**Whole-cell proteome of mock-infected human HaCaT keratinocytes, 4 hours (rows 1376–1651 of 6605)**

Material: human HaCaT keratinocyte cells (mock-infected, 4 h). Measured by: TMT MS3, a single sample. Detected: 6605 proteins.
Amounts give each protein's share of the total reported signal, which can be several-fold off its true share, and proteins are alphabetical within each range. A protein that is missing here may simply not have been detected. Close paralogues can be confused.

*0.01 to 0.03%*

| gene name | name |
| --- | --- |
| ADK | Adenosine kinase |
| ADSS2 | Adenylosuccinate synthetase isozyme 2 |
| AFAP1L2 | Actin filament-associated protein 1-like 2 |
| AFDN | Afadin |
| AK1 | Adenylate kinase isoenzyme 1 |
| AKAP1 | A-kinase anchor protein 1, mitochondrial |
| AKAP8 | A-kinase anchor protein 8 |
| AMPD2 | AMP deaminase 2 |
| ANKFY1 | Rabankyrin-5 |
| ANP32A | Acidic leucine-rich nuclear phosphoprotein 32 family member A |
| AP3D1 | AP-3 complex subunit delta-1 |
| APMAP | Adipocyte plasma membrane-associated protein |
| AQR | RNA helicase aquarius |
| ARAP1 | Arf-GAP with Rho-GAP domain, ANK repeat and PH domain-containing protein 1 |
| ARF3 | ADP-ribosylation factor 3 |
| ARFGAP2 | ADP-ribosylation factor GTPase-activating protein 2 |
| ARHGAP1 | Rho GTPase-activating protein 1 |
| ARHGEF1 | Rho guanine nucleotide exchange factor 1 |
| ARHGEF12 | Rho guanine nucleotide exchange factor 12 |
| ARK2N | Protein ARK2N |
| ARMT1 | Damage-control phosphatase ARMT1 |
| ARPC2 | Actin-related protein 2/3 complex subunit 2 |
| ATP2B1 | Plasma membrane calcium-transporting ATPase 1 |
| ATP2B4 | Plasma membrane calcium-transporting ATPase 4 |
| BCAM | Basal cell adhesion molecule |
| BIRC6 | Dual E2 ubiquitin-conjugating enzyme/E3 ubiquitin-protein ligase BIRC6 |
| BLM | RecQ-like DNA helicase BLM |
| BUB1B | Mitotic checkpoint serine/threonine-protein kinase BUB1 beta |
| BYSL | Bystin |
| CAMSAP1 | Calmodulin-regulated spectrin-associated protein 1 |
| CAMSAP2 | Calmodulin-regulated spectrin-associated protein 2 |
| CARMIL1 | F-actin-uncapping protein LRRC16A |
| CBX5 | Chromobox protein homolog 5 |
| CCDC124 | Coiled-coil domain-containing protein 124 |
| CCDC6 | Coiled-coil domain-containing protein 6 |
| CCN1 | CCN family member 1 |
| CDK11B | Cyclin-dependent kinase 11B |
| CDK12 | Cyclin-dependent kinase 12 |
| CEP170B | Centrosomal protein of 170 kDa protein B |
| CEP250 | Centrosome-associated protein CEP250 |
| CFDP1 | Craniofacial development protein 1 |
| CHCHD4 | Mitochondrial intermembrane space import and assembly protein 40 |
| CHD1 | Chromodomain-helicase-DNA-binding protein 1 |
| CHD3 | Chromodomain-helicase-DNA-binding protein 3 |
| CHD8 | Chromodomain-helicase-DNA-binding protein 8 |
| CHERP | Calcium homeostasis endoplasmic reticulum protein |
| CIZ1 | Cip1-interacting zinc finger protein |
| CLASP1 | CLIP-associating protein 1 |
| CLASP2 | CLIP-associating protein 2 |
| CMPK1 | UMP-CMP kinase |
| COG1 | Conserved oligomeric Golgi complex subunit 1 |
| COLGALT1 | Procollagen galactosyltransferase 1 |
| COPS2 | COP9 signalosome complex subunit 2 |
| CRIP2 | Cysteine-rich protein 2 |
| CRYZ | Quinone oxidoreductase |
| CSNK2A1 | Casein kinase II subunit alpha |
| CSTF1 | Cleavage stimulation factor subunit 1 |
| CTTNBP2NL | CTTNBP2 N-terminal-like protein |
| CUX1 | Homeobox protein cut-like 1 |
| CWC22 | Pre-mRNA-splicing factor CWC22 homolog |
| CYB5R3 | NADH-cytochrome b5 reductase 3 |
| DHRS4 | Dehydrogenase/reductase SDR family member 4 |
| DHX16 | Pre-mRNA-splicing factor ATP-dependent RNA helicase DHX16 |
| DICER1 | Endoribonuclease Dicer |
| DIP2B | Disco-interacting protein 2 homolog B |
| DNAJB12 | DnaJ homolog subfamily B member 12 |
| DRG1 | Developmentally-regulated GTP-binding protein 1 |
| DYNC1I2 | Cytoplasmic dynein 1 intermediate chain 2 |
| EFL1 | Elongation factor-like GTPase 1 |
| EIF3I | Eukaryotic translation initiation factor 3 subunit I |
| EIF4G3 | Eukaryotic translation initiation factor 4 gamma 3 |
| ELAVL1 | ELAV-like protein 1 |
| EMC1 | ER membrane protein complex subunit 1 |
| EML4 | Echinoderm microtubule-associated protein-like 4 |
| EP400 | E1A-binding protein p400 |
| ERAP1 | Endoplasmic reticulum aminopeptidase 1 |
| ERBIN | Erbin |
| ERLIN1 | Erlin-1 |
| ESYT1 | Extended synaptotagmin-1 |
| EXOC2 | Exocyst complex component 2 |
| EXOC6B | Exocyst complex component 6B |
| F11R | Junctional adhesion molecule A |
| FXR2 | RNA-binding protein FXR2 |
| G3BP2 | Ras GTPase-activating protein-binding protein 2 |
| GALNT2 | Polypeptide N-acetylgalactosaminyltransferase 2 |
| GATAD2A | Transcriptional repressor p66-alpha |
| GCC2 | GRIP and coiled-coil domain-containing protein 2 |
| GMDS | GDP-mannose 4,6 dehydratase |
| GOPC | Golgi-associated PDZ and coiled-coil motif-containing protein |
| GPHN | Gephyrin |
| GPKOW | G-patch domain and KOW motifs-containing protein |
| GRHL2 | Grainyhead-like protein 2 homolog |
| GSR | Glutathione reductase, mitochondrial |
| GSS | Glutathione synthetase |
| HADH | Hydroxyacyl-coenzyme A dehydrogenase, mitochondrial |
| HAT1 | Histone acetyltransferase type B catalytic subunit |
| HIBCH | 3-hydroxyisobutyryl-CoA hydrolase, mitochondrial |
| HMGA1 | High mobility group protein HMG-I/HMG-Y |
| HMOX2 | Heme oxygenase 2 |
| HSPBP1 | Hsp70-binding protein 1 |
| HTATIP2 | Protein HTATIP2 |
| IFIT3 | Interferon-induced protein with tetratricopeptide repeats 3 |
| ILK | Scaffold protein ILK |
| IPO4 | Importin-4 |
| KIAA1217 | Sickle tail protein homolog |
| KIF2C | Kinesin-like protein KIF2C |
| KIFBP | KIF-binding protein |
| KNOP1 | Lysine-rich nucleolar protein 1 |
| KPNA2 | Importin subunit alpha-1 |
| LAMA5 | Laminin subunit alpha-5 |
| LARP4B | La-related protein 4B |
| LAS1L | Ribosomal biogenesis protein LAS1L |
| LGALS1 | Galectin-1 |
| LTV1 | Protein LTV1 homolog |
| LUC7L3 | Luc7-like protein 3 |
| MAP7 | Ensconsin |
| MAP7D1 | MAP7 domain-containing protein 1 |
| MAPRE1 | Microtubule-associated protein RP/EB family member 1 |
| MARK2 | Serine/threonine-protein kinase MARK2 |
| MCCC2 | Methylcrotonoyl-CoA carboxylase beta chain, mitochondrial |
| ME1 | NADP-dependent malic enzyme |
| MESD | LRP chaperone MESD |
| MORF4L1 | Mortality factor 4-like protein 1 |
| MPHOSPH10 | U3 small nucleolar ribonucleoprotein protein MPP10 |
| MTOR | Serine/threonine-protein kinase mTOR |
| MYO5A | Unconventional myosin-Va |
| MYO9B | Unconventional myosin-IXb |
| NAA35 | N-alpha-acetyltransferase 35, NatC auxiliary subunit |
| NAA50 | N-alpha-acetyltransferase 50 |
| NCAPG | Condensin complex subunit 3 |
| NDC80 | Kinetochore protein NDC80 homolog |
| NDRG1 | Protein NDRG1 |
| NF1 | Neurofibromin |
| NFKB1 | Nuclear factor NF-kappa-B p105 subunit |
| NHLRC2 | NHL repeat-containing protein 2 |
| NKRF | NF-kappa-B-repressing factor |
| NMD3 | 60S ribosomal export protein NMD3 |
| NUP160 | Nuclear pore complex protein Nup160 |
| NUSAP1 | Nucleolar and spindle-associated protein 1 |
| OGT | UDP-N-acetylglucosamine--peptide N-acetylglucosaminyltransferase 110 kDa subunit |
| OSTF1 | Osteoclast-stimulating factor 1 |
| OTULIN | Ubiquitin thioesterase otulin |
| OXCT1 | Succinyl-CoA:3-ketoacid coenzyme A transferase 1, mitochondrial |
| PAPOLA | Poly(A) polymerase alpha |
| PATJ | InaD-like protein |
| PCF11 | Pre-mRNA cleavage complex 2 protein Pcf11 |
| PCNT | Pericentrin |
| PCYT1A | Choline-phosphate cytidylyltransferase A |
| PDAP1 | 28 kDa heat- and acid-stable phosphoprotein |
| PDHB | Pyruvate dehydrogenase E1 component subunit beta, mitochondrial |
| PDLIM7 | PDZ and LIM domain protein 7 |
| PDPR | Pyruvate dehydrogenase phosphatase regulatory subunit, mitochondrial |
| PFDN5 | Prefoldin subunit 5 |
| PFKL | ATP-dependent 6-phosphofructokinase, liver type |
| PGM1 | Phosphoglucomutase-1 |
| PHF2 | Lysine-specific demethylase PHF2 |
| PHIP | PH-interacting protein |
| PHLDB1 | Pleckstrin homology-like domain family B member 1 |
| PHLDB2 | Pleckstrin homology-like domain family B member 2 |
| PHPT1 | 14 kDa phosphohistidine phosphatase |
| PIN4 | Peptidyl-prolyl cis-trans isomerase NIMA-interacting 4 |
| PLAA | Phospholipase A-2-activating protein |
| PLXNA1 | Plexin-A1 |
| PMPCB | Mitochondrial-processing peptidase subunit beta |
| POLR2E | DNA-directed RNA polymerases I, II, and III subunit RPABC1 |
| PPFIA1 | Liprin-alpha-1 |
| PPIF | Peptidyl-prolyl cis-trans isomerase F, mitochondrial |
| PPIL1 | Peptidyl-prolyl cis-trans isomerase-like 1 |
| PPIL2 | RING-type E3 ubiquitin-protein ligase PPIL2 |
| PPIL4 | Peptidyl-prolyl cis-trans isomerase-like 4 |
| PPP4R1 | Serine/threonine-protein phosphatase 4 regulatory subunit 1 |
| PRCC | Proline-rich protein PRCC |
| PRDX3 | Thioredoxin-dependent peroxide reductase, mitochondrial |
| PRMT1 | Protein arginine N-methyltransferase 1 |
| PSAP | Prosaposin |
| PSMB4 | Proteasome subunit beta type-4 |
| PSMD9 | 26S proteasome non-ATPase regulatory subunit 9 |
| PSME3IP1 | PSME3-interacting protein |
| PTGFRN | Prostaglandin F2 receptor negative regulator |
| RAB11B | Ras-related protein Rab-11B |
| RAB1A | Ras-related protein Rab-1A |
| RAB8A | Ras-related protein Rab-8A |
| RAP1GDS1 | Rap1 GTPase-GDP dissociation stimulator 1 |
| RASAL2 | Ras GTPase-activating protein nGAP |
| RBM22 | Pre-mRNA-splicing factor RBM22 |
| RBM8A | RNA-binding protein 8A |
| RCOR3 | REST corepressor 3 |
| RFC1 | Replication factor C subunit 1 |
| RFC2 | Replication factor C subunit 2 |
| RHOA | Transforming protein RhoA |
| RNF213 | E3 ubiquitin-protein ligase RNF213 |
| RNH1 | Ribonuclease inhibitor |
| RPL11 | Large ribosomal subunit protein uL5 |
| RPL15 | Large ribosomal subunit protein eL15 |
| RPL27 | Large ribosomal subunit protein eL27 |
| RPL29 | Large ribosomal subunit protein eL29 |
| RPL35 | Large ribosomal subunit protein uL29 |
| RPS12 | Small ribosomal subunit protein eS12 |
| RPS20 | Small ribosomal subunit protein uS10 |
| RPS25 | Small ribosomal subunit protein eS25 |
| RPS27 | Small ribosomal subunit protein eS27 |
| RRP36 | Ribosomal RNA processing protein 36 homolog |
| SCAF1 | Splicing factor, arginine/serine-rich 19 |
| SCYL1 | N-terminal kinase-like protein |
| SDAD1 | Protein SDA1 homolog |
| SEC23A | Protein transport protein Sec23A |
| SEC61A1 | Protein transport protein Sec61 subunit alpha isoform 1 |
| SEH1L | Nucleoporin SEH1 |
| SEPTIN10 | Septin-10 |
| SF3B5 | Splicing factor 3B subunit 5 |
| SLC12A6 | Solute carrier family 12 member 6 |
| SLC25A13 | Electrogenic aspartate/glutamate antiporter SLC25A13, mitochondrial |
| SLC25A5 | ADP/ATP translocase 2 |
| SNRPA1 | U2 small nuclear ribonucleoprotein A' |
| SNRPGP15 | Putative small nuclear ribonucleoprotein G-like protein 15 |
| SOD1 | Superoxide dismutase [Cu-Zn] |
| SPECC1 | Cytospin-B |
| SPECC1L | Cytospin-A |
| SPIN1 | Spindlin-1 |
| SPTBN2 | Spectrin beta chain, non-erythrocytic 2 |
| SPTLC1 | Serine palmitoyltransferase 1 |
| SPTLC2 | Serine palmitoyltransferase 2 |
| SRFBP1 | Serum response factor-binding protein 1 |
| SRI | Sorcin |
| SSBP1 | Single-stranded DNA-binding protein, mitochondrial |
| STAT1 | Signal transducer and activator of transcription 1-alpha/beta |
| STK10 | Serine/threonine-protein kinase 10 |
| STMN1 | Stathmin |
| STRN3 | Striatin-3 |
| SUN1 | SUN domain-containing protein 1 |
| SURF6 | Surfeit locus protein 6 |
| TACC3 | Transforming acidic coiled-coil-containing protein 3 |
| TBCE | Tubulin-specific chaperone E |
| TBL1XR1 | F-box-like/WD repeat-containing protein TBL1XR1 |
| TBRG4 | FAST kinase domain-containing protein 4 |
| TERF2IP | Telomeric repeat-binding factor 2-interacting protein 1 |
| TFAM | Transcription factor A, mitochondrial |
| THOC1 | THO complex subunit 1 |
| TIMM44 | Mitochondrial import inner membrane translocase subunit TIM44 |
| TIPRL | TIP41-like protein |
| TMEM214 | Transmembrane protein 214 |
| TNIK | TRAF2 and NCK-interacting protein kinase |
| TOM1L2 | TOM1-like protein 2 |
| TOR1AIP2 | Torsin-1A-interacting protein 2 |
| TPM1 | Tropomyosin alpha-1 chain |
| TPM4 | Tropomyosin alpha-4 chain |
| TRIP10 | Cdc42-interacting protein 4 |
| TRMT1L | tRNA (guanine(27)-N(2))-dimethyltransferase |
| TSFM | Elongation factor Ts, mitochondrial |
| TSG101 | Tumor susceptibility gene 101 protein |
| TTF2 | Transcription termination factor 2 |
| TTK | Dual specificity protein kinase TTK |
| TUBB | Tubulin beta chain |
| TUBGCP2 | Gamma-tubulin complex component 2 |
| TXNDC9 | Thioredoxin domain-containing protein 9 |
| TXNRD1 | Thioredoxin reductase 1, cytoplasmic |
| U2AF2 | Splicing factor U2AF 65 kDa subunit |
| UBA5 | Ubiquitin-like modifier-activating enzyme 5 |
| UBXN7 | UBX domain-containing protein 7 |
| UGDH | UDP-glucose 6-dehydrogenase |
| USP28 | Ubiquitin carboxyl-terminal hydrolase 28 |
| USP8 | Ubiquitin carboxyl-terminal hydrolase 8 |
| VAC14 | Protein VAC14 homolog |
| VPS18 | Vacuolar protein sorting-associated protein 18 homolog |
| VPS26A | Vacuolar protein sorting-associated protein 26A |
| VPS33B | Vacuolar protein sorting-associated protein 33B |
| VPS53 | Vacuolar protein sorting-associated protein 53 homolog |
| WDR36 | WD repeat-containing protein 36 |
| WDR44 | WD repeat-containing protein 44 |
| WDR70 | WD repeat-containing protein 70 |
| WNK1 | Serine/threonine-protein kinase WNK1 |
| ZC3H18 | Zinc finger CCCH domain-containing protein 18 |
| ZCCHC8 | Zinc finger CCHC domain-containing protein 8 |
| ZMYND8 | MYND-type zinc finger-containing chromatin reader ZMYND8 |
| ZNF185 | Zinc finger protein 185 |
| ZNHIT6 | Box C/D snoRNA protein 1 |